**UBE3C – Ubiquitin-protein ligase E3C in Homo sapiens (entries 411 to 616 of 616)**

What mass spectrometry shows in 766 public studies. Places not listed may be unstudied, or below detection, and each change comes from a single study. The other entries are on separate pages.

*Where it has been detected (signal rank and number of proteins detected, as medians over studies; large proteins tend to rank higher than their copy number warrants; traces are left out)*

- colon goblet cells	#3500 of 6800 (1 study)
- RC-K8 cells	#3800 of 7800 (1 study)
- monocyte-derived macrophages	#3300 of 5800 (4 studies, 2700 to 4700)
- iPSC-derived astrocytes (Homo sapiens with JC polyomavirus)	#3800 of 7600 (1 study)
- myotubes	#3000 of 4800 (1 study)
- entorhinal cortex	#3000 of 4800 (1 study)
- DKFZ-BT66 cells	#3300 of 5700 (1 study)
- HAP1 cells	#3600 of 7100 (10 studies, middle half 3300 to 3800)
- iPSC-derived cardiomyocytes	#3500 of 6500 (3 studies, 2000 to 4200)
- RPTEC/TERT1 cells	#2700 of 4000 (1 study)
- CA1 region of hippocampus	#3200 of 5300 (1 study)
- brainstem	#2800 of 4000 (1 study)
- iPSC-derived myoblasts	#3300 of 5700 (1 study)
- KYSE-270 cells	#4000 of 8300 (1 study)
- SK-MEL-147 cells	#3900 of 8000 (1 study)
- pancreatic stellate cells	#2900 of 4200 (1 study)
- SKOV3-IP1 cells	#3500 of 6300 (1 study)
- urothelial cells (Homo sapiens with BK polyomavirus)	#3800 of 7500 (1 study)
- perirhinal cortex	#3100 of 4900 (1 study)
- bone marrow plasma cells	#3400 of 5900 (1 study)
- liver spheroids	#3400 of 5900 (1 study)
- U2OS cells	#3900 of 7500 (8 studies, middle half 3300 to 4400)
- NCI-H660 cells	#4400 of 9500 (1 study)
- cerebral cortex	#3400 of 5600 (3 studies, 3300 to 4100)
- HEL cells	#3400 of 5500 (1 study)
- A549-ACE2 cells	#3400 of 5700 (3 studies, 2700 to 3900)
- Ishikawa cells	#3700 of 6800 (1 study)
- A375R cells	#3400 of 5600 (1 study)
- thoracic aorta	#3800 of 6800 (1 study)
- AML cells	#3500 of 6000 (3 studies, 1500 to 4200)
- QBI-293 cells	#3800 of 7000 (1 study)
- MD55A3 cells	#4000 of 7700 (1 study)
- cerebral organoids	#3600 of 6100 (2 studies, 3500 to 3700)
- AC16 cells	#3700 of 6500 (2 studies, 3100 to 4200)
- SKM-1 cells	#3600 of 6000 (1 study)
- KM12 cells	#3800 of 6700 (1 study)
- NCI-H2030 cells	#3400 of 5600 (2 studies, 3000 to 3900)
- right atrium	#3300 of 5200 (2 studies, 3000 to 3700)
- lung tumor	#3800 of 6800 (2 studies, 3000 to 4500)
- A549-ACE2 cells (Homo sapiens with Severe acute respiratory syndrome-related coronavirus)	#3500 of 5700 (1 study)
- NCI-H292 cells	#3600 of 6000 (1 study)
- astrocytes	#3500 of 5600 (1 study)
- anterior lens capsule	#3400 of 5500 (1 study)
- EBC-1 cells	#3900 of 7100 (1 study)
- induced pluripotent stem cells	#4100 of 7800 (11 studies, middle half 3800 to 4400)
- HBEC3-KT cells	#3200 of 4600 (1 study)
- A2780 cells	#4000 of 7300 (3 studies, 3000 to 4400)
- LS174T cells	#3600 of 6000 (1 study)
- adrenal gland	#3900 of 6900 (2 studies, 3700 to 4100)
- Ramos cells	#3900 of 6700 (2 studies, 3400 to 4400)
- LM3 cells	#3400 of 5300 (1 study)
- proximal tubular epithelial cells	#3800 of 6400 (1 study)
- fibroblasts (Homo sapiens with Human betaherpesvirus 5)	#4000 of 6900 (1 study)
- renal proximal tubular epithelial cells	#4200 of 7500 (1 study)
- peripheral blood leukemia cells	#3600 of 5700 (2 studies, 3500 to 3700)
- pancreatic neuroendocrine neoplasm	#4000 of 7000 (1 study)
- iPSC-derived neuronal cells	#4200 of 7600 (1 study)
- germinal vesicle oocytes	#3800 of 6000 (1 study)
- iPSC-derived astrocytes	#4000 of 6900 (3 studies, 2300 to 4100)
- differentiated neural progenitor cells	#3800 of 5900 (1 study)
- patient-derived tumoroids	#4000 of 6600 (1 study)
- renal proximal tubular epithelial cells (Homo sapiens with BK polyomavirus)	#4300 of 7500 (1 study)
- microglia	#4200 of 7200 (1 study)
- jejunal mucosa	#4000 of 6400 (1 study)
- left atrium	#3600 of 5300 (1 study)
- astrocytes (Homo sapiens with Severe acute respiratory syndrome coronavirus 2)	#3700 of 5600 (1 study)
- brain organoids (Homo sapiens with Oropouche virus)	#3600 of 5200 (1 study)
- A431 cells	#4500 of 8000 (2 studies, 3500 to 5500)
- T-ALL cells	#4400 of 7500 (1 study)
- iPSC-derived cardiac cells	#4300 of 6800 (1 study)
- jejunal enterocytes	#4000 of 6200 (1 study)
- astrocytes (Homo sapiens with Human immunodeficiency virus 1 with Severe acute respiratory syndrome coronavirus 2)	#3900 of 5600 (1 study)
- iPSC-derived macrophages	#4400 of 7200 (2 studies, 3500 to 5400)
- CD34+ hematopoietic stem/progenitor cells	#4400 of 7000 (1 study)
- metastatic pancreatic ductal adenocarcinoma tumor	#4400 of 7000 (1 study)
- pluripotent stem cells	#3900 of 5600 (1 study)
- SET-2 cells	#4000 of 5900 (1 study)
- iPSC-derived neurons	#4600 of 7500 (4 studies, 3900 to 4800)
- H460 cells	#4300 of 6500 (1 study)
- iPSC-derived midbrain progenitor cells	#4400 of 6700 (1 study)
- CD8+ CAR-T cells	#4300 of 6400 (1 study)
- embryoid bodies	#4600 of 7200 (1 study)
- iPSC-derived dopaminergic neurons	#5100 of 8800 (1 study)
- leukemic stem/progenitor cells	#5000 of 7800 (1 study)
- mammary xenograft tumor (Homo sapiens with Mus musculus)	#5300 of 8100 (1 study)
- mobilized peripheral blood CD34+ cells	#5500 of 8300 (1 study)

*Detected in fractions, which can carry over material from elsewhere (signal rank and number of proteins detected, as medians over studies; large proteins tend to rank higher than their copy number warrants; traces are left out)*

- SHEP21N cells, membranes	#190 of 3200 (1 study)
- pancreatic stellate cells, cell surface	#290 of 1800 (1 study)
- MIA PaCa-2 cells, cell surface	#260 of 1300 (1 study)
- HEK293 cells, polysome fractions 9-10	#500 of 2900 (1 study)
- MDA-MB-231 cells, sheddome supernatant	#600 of 2100 (1 study)
- fibroblasts, cytosol (Homo sapiens with Murine respirovirus)	#1400 of 5900 (1 study)
- IMR-90 cells, insoluble fraction	#1600 of 7300 (1 study)
- metastatic melanoma tissue, extracellular vesicles	#1500 of 6000 (1 study)
- fibroblasts, cytosol	#1500 of 6100 (1 study)
- HEK293T cells, microsomes	#1600 of 6400 (1 study)
- angular gyrus, sarkosyl-insoluble fraction	#2100 of 7500 (1 study)

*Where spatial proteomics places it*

- cytosol	NCI-H1568 cells, NCI-H1975 cells, NCI-H727 cells
- cytosol, including cytoskeleton	HCC827 cells, NCI-H322 cells

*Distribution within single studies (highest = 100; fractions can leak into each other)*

- BT-20 cells 100, HCC1143 cells 73, SUM149PT cells 68, HCC1419 cells 66, down to MDA-MB-157 cells 53
- HCC2157 cells 100, MDA-MB-231 cells 73, BT-549 cells 54, HCC1599 cells 51, down to MDA-MB-468 cells 39
- foreskin fibroblasts 100, induced pluripotent stem cells 39, embryoid bodies 35
- RKO cells 100, HT-29 cells 67, induced pluripotent stem cells 40
- foreskin fibroblasts 100, embryoid bodies 49, embryonic stem cells 47
- foreskin fibroblasts 100, embryoid bodies 57, embryonic stem cells 50
- OCI-AML3 cells 100, HL-60 cells 63, NB4 cells 61, MV4-11 cells 55, down to SET-2 cells 19
- A375 cells 100, SH-4 cells 95, G-361 cells 91, SK-MEL-1 cells 84, down to RPMI-7951 cells 41
- SK-N-AS cells 100, CAL-33 cells 73, HEK293T cells 70, Jurkat cells 34
- HEK293T cells 100, RPE1 cells 93, HCT116 cells 82, U2OS cells 37
- SNU-387 cells 100, PLC/PRF/5 cells 97, SNU-182 cells 94, HuH-1 cells 87, down to Hep3B cells 33
- NCI-H1975 cells 100, SK-MEL-2 cells 96, MCF7 cells 70, A431 cells 65, down to K562 cells 45
- HPAC cells 100, PANC-1 cells 45, AsPC-1 cells 44, MIA PaCa-2 cells 40, down to Panc 10.05 cells 28
- SNU-387 cells 100, PLC/PRF/5 cells 97, SNU-182 cells 95, HuH-1 cells 88, down to Hep3B cells 33
- ES-2 cells 100, KURAMOCHI cells 93, OVSAHO cells 91, CaOV3 cells 82, down to A2780 cells 35
- MOLM-16 cells 100, K562 cells 84, NOMO-1 cells 24
- fractions of MDA-MB-231 cells: small extracellular vesicles 100, blebbisomes 62, motile vesicles 47, large extracellular vesicles 22

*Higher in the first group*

- 22Rv1 prostate cancer cells vs benign RWPE-1 cells, both in MEM [human 22Rv1 prostate cancer cells vs human RWPE-1 benign prostate epithelial cells]: 3.2-fold (n=3)
- EBV infection (2 days) vs uninfected [primary B cells isolated from human peripheral blood and cultured]: 1.4-fold (n=3)
- EBV infection (4 days) vs uninfected [primary B cells isolated from human peripheral blood and cultured]: 1.5-fold (n=3)
- EBV infection (7 days) vs uninfected [primary B cells isolated from human peripheral blood and cultured]: 1.5-fold (n=3)
- EBV infection (14 days) vs uninfected [primary B cells isolated from human peripheral blood and cultured]: 1.5-fold (n=3)
- EBV infection (28 days) vs uninfected [primary B cells isolated from human peripheral blood and cultured]: 1.7-fold (n=3)
- BT-549 triple-negative breast cancer cells vs non-tumorigenic MCF-10A cells [human BT-549 breast cancer cells vs human MCF-10A breast epithelial cells]: 1.7-fold (n=9)
- SARS-CoV-2 infection (24 h) vs mock [human Calu-3 cells]: 1.5-fold (n=3)
- cortical organoids (BrainPhys medium) vs undifferentiated iPSCs [10-week cortical organoids differentiated from human induced pluripotent stem cells vs human induced pluripotent stem cells (UCLiOO017-A-1 line)]: 1.7-fold (n=3)
- FBL knockdown vs scrambled control, 96 h [cultured human cells]: 1.4-fold (n=3)
- TM9SF2 knockdown vs non-targeting shRNA control [human H460 lung cancer cells]: 1.5-fold (n=3)
- gefitinib-resistant HCC827/GR vs parental HCC827 [human HCC827 lung adenocarcinoma cells]: 2.4-fold (n=3)
- MG132 vs DMSO in cysteine-free medium [human HEK293T cells]: 1.8-fold (n=4)
- Ngn2-induced neurons (18 days) vs hiPSCs [human hiPSC-derived Ngn2-induced neurons vs human hiPSCs]: 2.1-fold (n=2)
- day 7 of neuronal induction vs undifferentiated iPSCs [human iPSC-derived cells carrying doxycycline-inducible NGN2, cultured feeder-free]: 2-fold (n=3)
- day 14 of neuronal induction vs undifferentiated iPSCs [human iPSC-derived cells carrying doxycycline-inducible NGN2, cultured feeder-free]: 2-fold (n=3)
- day 60 vs day 5 of maturation, cTnC D65A mutant [human iPSC-derived cardiomyocytes]: 2.9-fold (n=3)
- iPSC-derived endothelial cells (day 21) vs undifferentiated iPSCs [human iPSC-derived endothelial cells vs human induced pluripotent stem cells]: 1.8-fold (n=3)
- day 17 of differentiation vs day 0 [human induced pluripotent stem cells differentiated into keratinocytes in culture]: 1.5-fold (n=5)
- day 4 of differentiation vs day 0 iPSCs [human Ff-I01 iPSCs differentiated into hepatocyte-like cells in 2D culture]: 1.6-fold (n=2)
- hepatocellular carcinoma tumor vs adjacent non-tumor tissue [liver tissue from patients with hepatocellular carcinoma]: 1.9-fold (n=124)
- LNCaP prostate cancer cells vs benign RWPE-1 cells, both in MEM [human LNCaP prostate cancer cells vs human RWPE-1 benign prostate epithelial cells]: 3.4-fold (n=3)
- STARD7 shRNA knockdown vs control shRNA [human MCF7 breast cancer cells]: 1.8-fold (n=3)
- MDA-MB-231 triple-negative breast cancer cells vs non-tumorigenic MCF-10A cells [human MDA-MB-231 breast cancer cells vs human MCF-10A breast epithelial cells]: 3.2-fold (n=9)
- radioresistant vs parental (radiosensitive) [human MDA-MB-231 triple-negative breast cancer cells]: 1.6-fold (n=3)
- PC3 prostate cancer cells vs benign RWPE-1 cells, both in MEM [human PC3 prostate cancer cells vs human RWPE-1 benign prostate epithelial cells]: 3-fold (n=3)
- SW620 vs SW480 cells [human SW620 colorectal adenocarcinoma cells vs human SW480 colorectal adenocarcinoma cells]: 1.4-fold (n=3)
- day 90 vs day 60 [intact dorsal forebrain-enriched telencephalic organoids grown from human H9 embryonic stem cells]: 1.3-fold (n=3)
- temozolomide for 6 days vs untreated [human U251 glioblastoma cells under continuous temozolomide treatment]: 1.5-fold (n=5)

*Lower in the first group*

- thalidomide-degrader-resistant vs parental [human A1847 ovarian cancer cells]: 1.6-fold (n=4)
- HIV-1 and SARS-CoV-2 co-infection vs mock [primary human brain astrocytes cultured from healthy cortical tissue]: 1.4-fold (n=3)
- STM METTL3 inhibitor vs DMSO [cultured human cells]: 1.3-fold (n=4)
- conversion into adipocyte-like cells vs non-converted fibroblasts [normal human dermal fibroblasts cultured in vitro]: 1.8-fold (n=6)
- 60 days of differentiation vs undifferentiated stem cells [human neocortex-derived neuroepithelial stem cell cultures]: 2-fold (n=3)
- 90 days of differentiation vs undifferentiated stem cells [human neocortex-derived neuroepithelial stem cell cultures]: 1.9-fold (n=3)
- E326K GCase overexpression vs empty vector [human Flp-In T-REx HEK293 cells inducibly expressing V5-FLAG-tagged GCase or empty vector]: 1.4-fold (n=2)
- HA-tagged Orf9b expression vs mock, in TOM70 knockdown cells [human HEK293 cells grown on galactose medium]: quantified only in KD mock (n=4)
- chronic heat stress 39 °C for 1 day vs 37 °C, wild type [human HEK293T cells]: 1.6-fold (n=3)
- PSTK knockout vs wild type, both treated with BSO [human HT-1080 cells]: 1.8-fold (n=5)
- BSO vs untreated, in PSTK knockout cells [human HT-1080 cells]: 1.7-fold (n=5)
- iPSC 201B7 vs parental dermal fibroblasts [human induced pluripotent stem cells 201B7 vs human dermal fibroblasts HDF1388 in culture]: 3-fold (n=3)
- day 5 vs day 0 of doxycycline-induced NGN3 differentiation [human NGN3-inducible iPSC-derived neurons (NGN3m line) differentiated in culture]: quantified only in Day 0 (n=3)
- day 5 vs day 3 of doxycycline-induced NGN3 differentiation [human NGN3-inducible iPSC-derived neurons (NGN3m line) differentiated in culture]: quantified only in Day 3 (n=3)
- apical-out suspension culture vs Matrigel culture, both in differentiation medium for 6 days [human jejunal enteroids derived from adult stem cells]: 1.9-fold (n=4)
- long-term estrogen-deprived (LTED) vs parental, both serum-starved and unstimulated [human MCF7 breast cancer cells]: 2.1-fold (n=3)
- long-term estrogen-deprived (LTED) cells in their own estrogen-free medium vs parental cells in normal medium [human MCF7 breast cancer cells]: 1.7-fold (n=3)
- long-term estrogen deprivation vs parental regular medium [human MCF7 breast cancer cells]: 1.7-fold (n=3)
- differentiated vs undifferentiated, wild type [human SH-SY5Y neuroblastoma cells]: 1.6-fold (n=3)

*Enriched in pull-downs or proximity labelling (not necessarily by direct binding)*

- FLAG-RSK3 pull-down vs empty FLAG vector pull-down [anti-FLAG pull-downs from human 293GP cells]: quantified only in FLAG-RSK3 (n=3)
- 3xFLAG-AMBRA1 pull-down vs 3xFLAG alone, both with pevonedistat [anti-FLAG pull-downs from human BT-16 atypical teratoid rhabdoid tumor cells]: 2.3-fold (n=5)
- HA-Ub-PA probe pull-down vs no-probe control [anti-HA pull-downs of lysate from human BT549 breast cancer cells]: 2.4-fold (n=2)
- 3xFLAG-AMBRA1 pull-down vs 3xFLAG alone, both with pevonedistat [anti-FLAG pull-downs from human CHLA-266 atypical teratoid rhabdoid tumor cells]: 2.5-fold (n=5)
- RPAP3 BioID vs EGFP BioID, starvation [streptavidin pull-downs of BioID-labelled proteins from human Flp-In T-REx 293 cells]: 2.3-fold (n=3)
- UXT BioID vs EGFP BioID, starvation [streptavidin pull-downs of BioID-labelled proteins from human Flp-In T-REx 293 cells]: 2-fold (n=3)
- PSMB4-tagged pull-down vs untagged wild-type control, not crosslinked [streptavidin pull-downs from human HCT116 cells]: 4.5-fold (n=3)
- RPN11-tag pull-down vs untagged wild-type control, both crosslinked [streptavidin pull-downs from human HCT116 cells]: 18-fold (n=2)
- biotin-tagged PSMB4 pull-down vs untagged wild-type control, both crosslinked [streptavidin pull-downs from in situ SDA-photo-crosslinked human HCT116 cells]: 4.3-fold (n=3)
- ubiquitin bait vs empty beads [affinity enrichments from human HEK293 cell extracts]: quantified only in Ub (n=3)
- Halo-SAP25 del110-119 pull-down vs Halo alone [Halo-tag affinity purifications from transiently transfected human 293T cells]: quantified only in SAP25 del110-119 (n=3)
- TwinStrep-AMPK alpha1 pull-down vs vector control pull-down [Strep affinity pull-downs from human HEK293T cells]: quantified only in AMPK alpha1 bait (n=3)
- ubiquitin pull-down vs empty beads [Strep-Tactin pull-downs from human HEK293T cell lysate]: 290-fold (n=3)
- FAM134B BiCAP pull-down vs control vector pull-down, both with Torin 1 [anti-GFP BiCAP pull-downs from human HEK293T cells co-expressing V1 and V2 constructs]: 2.7-fold (n=3)
- EV RNA-tagged pull-down vs control, 5 h co-incubation [RNA-binding protein pull-downs from human Jurkat T cells co-incubated with EVs from RBE cells]: 7.4-fold (n=3)
- Flag-UBL3 pull-down vs Flag empty vector [anti-FLAG pull-downs from human MDA-MB-231 cells]: 12-fold (n=3)
- Flag-UBL3 pull-down vs Flag-UBL3 C113/114A mutant pull-down [anti-FLAG pull-downs from human MDA-MB-231 cells]: 14-fold (n=3)
- ubiquitin bait vs empty beads [affinity enrichments from human SH-SY5Y cell extracts]: 100-fold (n=3)
- non-hydrolyzable pS65-ubiquitin bait vs empty beads [affinity enrichments from human SH-SY5Y cell extracts]: 3.4-fold (n=3)
- HA-FLAG-CCNF pull-down vs HA-FLAG-TBC1D7 pull-down [anti-HA pull-downs from human SH-SY5Y cells stably expressing HA-FLAG-tagged proteins]: quantified only in CCNF bait (n=3)
- HA-Ub-PA probe pull-down vs no-probe control [anti-HA pull-downs from human SH-SY5Y neuroblastoma cell lysates]: 4.8-fold (n=2)
- HA-Ub-PA probe pull-down vs no-probe control [anti-HA pull-downs from human SH-SY5Y neuroblastoma cell lysates]: quantified only in probe, DMSO (n=2)
- SLAP-Flag pull-down vs control pull-down [anti-Flag pull-downs from human SW620 colorectal cancer cells]: 5-fold (n=3)
- GFP-FAM134B pull-down vs GFP alone [anti-GFP pull-downs from human U2OS cells]: quantified only in FAM134B DMSO (n=3)
- surface-biotinylated capture vs control capture, normoxia [streptavidin pull-downs from human U87MG glioma cells]: quantified only in Surface normoxia (n=3)

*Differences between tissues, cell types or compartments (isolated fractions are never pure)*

- nucleus vs cytosol, resting cells [Homo sapiens CD4+ T cells]: 4.1-fold lower (n=3)
- membrane/organelle fraction vs cytosol, resting cells [Homo sapiens CD4+ T cells]: 2.8-fold lower (n=3)
- fibroblasts vs iPSCs [Homo sapiens]: 2.5-fold higher (n=3)
- foreskin fibroblasts vs H9 embryonic stem cells [Homo sapiens]: 2.1-fold higher (n=3)
- foreskin fibroblasts vs HS980 embryonic stem cells [Homo sapiens]: 2-fold higher (n=3)
- nuclear fraction vs cytoplasmic fraction [Homo sapiens HEK293F cells]: 2.3-fold lower (n=4)
- microsomes vs cell lysate [human HEK293T cells expressing cleavable epitope-tagged SEC61b]: 1.6-fold higher (n=3)
- HepG2 cells vs PH5CH hepatocytes [Homo sapiens]: 1.7-fold lower (n=3)
- HLE cells vs PH5CH hepatocytes [Homo sapiens]: 1.8-fold lower (n=3)
- HT-29 cells vs iPSCs [Homo sapiens]: 1.6-fold higher (n=3)
- HUVECs vs iPSCs [Homo sapiens]: 2.2-fold higher (n=3)
- KURAMOCHI vs NIHOVCAR3 cells [Homo sapiens]: 1.6-fold higher (n=6)
- MoVes vs small EVs [extracellular vesicles from human MDA-MB-231 breast cancer cells]: 2-fold lower (n=3)
- nucleus vs whole cell input [human neural stem cells]: 1.7-fold higher (n=4)
- nucleus vs cytosol [human neural stem cells]: 1.7-fold higher (n=4)
- RKO cells vs iPSCs [Homo sapiens]: 2.4-fold higher (n=3)

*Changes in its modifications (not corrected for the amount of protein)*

- S3 phosphorylation (Q15386): okadaic acid vs untreated [human retinal pigment epithelial cells]: 5.6-fold higher (n=3)